Sus scrofa Uncharacterized protein (EPCAM)

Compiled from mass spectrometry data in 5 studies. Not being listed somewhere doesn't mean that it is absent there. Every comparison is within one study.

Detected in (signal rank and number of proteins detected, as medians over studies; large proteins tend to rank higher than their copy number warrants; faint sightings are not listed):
proximal colon	#94 of 3500 (1 study)
distal colon	#160 of 3200 (1 study)
jejunum	#180 of 3500 (1 study)
stomach pylorus	#180 of 3000 (1 study)
ileum	#200 of 3300 (1 study)
cecum	#260 of 3500 (1 study)
duodenum	#320 of 3500 (1 study)
stomach fundus	#520 of 2400 (1 study)
pituitary gland	#3500 of 6400 (1 study)

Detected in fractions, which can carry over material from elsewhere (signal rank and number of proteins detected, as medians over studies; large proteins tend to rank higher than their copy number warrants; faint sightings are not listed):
gastric parietal cells, tubulovesicles	#210 of 2400 (1 study)
seminal plasma, extracellular vesicles	#250 of 1400 (2 studies, 220 to 290)
gastric parietal cells, stimulation-associated vesicles	#410 of 2400 (1 study)